== Homo sapiens ZFPM2 Zinc finger protein ZFPM2 [Q8WW38] ==

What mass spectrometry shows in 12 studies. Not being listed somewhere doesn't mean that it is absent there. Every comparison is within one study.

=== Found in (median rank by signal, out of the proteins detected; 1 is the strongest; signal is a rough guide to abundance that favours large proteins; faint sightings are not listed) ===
- D283 Med cells; rank 810 of 9600 (1 study)
- cardiac organoids; rank 4100 of 6600 (1 study)
- K562 cells; rank 4000 of 6400 (2 studies, 3400 to 4700)

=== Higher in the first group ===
- Sendai virus (8 h) vs uninfected [human fibroblast cells]: 1.5-fold (n=2)
- MG132 (from 2 h after infection) vs no MG132, in vaccinia virus infection at 12 h [human HFFF-TERT fibroblasts]: 1.8-fold (n=3)

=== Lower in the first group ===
- replicative senescence vs proliferative [human IMR90 lung fibroblasts]: quantified only in Proliferative (n=4)
- aging vs control [human WI-38 fibroblast cells]: 3.1-fold

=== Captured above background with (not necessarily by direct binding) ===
- TurboID-HMGB2 pull-down vs nuclear-localized TurboID control [streptavidin pull-downs of biotinylated proteins from human A375 melanoma cells expressing TurboID-HMGB2 vs streptavidin pull-downs of biotinylated proteins from human A375 melanoma cells expressing nuclear-localized TurboID]: 11-fold (n=3)
- BirA*-LSD1 pull-down vs BirA*-NLS [streptavidin pull-downs from human HEK293T cells transiently expressing BirA* fusion proteins]: quantified only in LSD1 bait (n=3)
- BirA*-PHF21A pull-down vs BirA*-NLS [streptavidin pull-downs from human HEK293T cells transiently expressing BirA* fusion proteins]: quantified only in PHF21A bait (n=3)
- EZH2 ProtA-TurboID vs IgG control, after DMSO [human NCI-H69 small cell lung cancer cells]: 2.8-fold (n=3)

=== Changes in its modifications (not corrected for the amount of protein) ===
- S434 phosphorylation (Q8WW38): SARS-CoV-2 infection (24 h) vs mock [human A549-ACE2 cells]: 1.7-fold lower (n=3)